Aedes aegypti 5569745 – Peptidylprolyl isomerase

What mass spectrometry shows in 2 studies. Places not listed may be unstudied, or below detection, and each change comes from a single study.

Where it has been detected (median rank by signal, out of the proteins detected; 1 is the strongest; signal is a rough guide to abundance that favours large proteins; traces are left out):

  embryo (Aedes aegypti with Wolbachia pipientis)  no. 350 of 1000 (1 study)
  testis (Aedes aegypti with Wolbachia pipientis)  no. 560 of 2400 (1 study)
  Aag-2 cells  no. 440 of 1400 (1 study)
  Aag-2 cells (Aedes aegypti with Chikungunya virus)  no. 480 of 1300 (1 study)